Title: VIT_07s0129g00490, Subtilisin-like protease SBT1.7, Vitis vinifera

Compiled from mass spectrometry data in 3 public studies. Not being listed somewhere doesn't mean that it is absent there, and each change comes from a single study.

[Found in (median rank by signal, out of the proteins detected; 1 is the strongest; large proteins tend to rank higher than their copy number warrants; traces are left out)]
* berry mesocarp [#480 of 1400 (1 study)]
* leaf petiole (Vitis vinifera with Grapevine red blotch virus) [#1900 of 4000 (1 study)]
* leaf petiole [#2100 of 3900 (1 study)]

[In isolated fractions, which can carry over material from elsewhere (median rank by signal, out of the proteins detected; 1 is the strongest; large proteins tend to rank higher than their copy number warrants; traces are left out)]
* leaf, apoplastic fluid [#60 of 280 (1 study)]

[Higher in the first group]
* veraison vs pre-veraison [berry mesocarp of Niagara Rosada grapevine]: 2.6x (n=3)

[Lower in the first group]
* post-veraison vs pre-veraison [berry mesocarp of Niagara Rosada grapevine]: 1.7x (n=3)
* post-veraison vs veraison [berry mesocarp of Niagara Rosada grapevine]: 5.2x (n=3)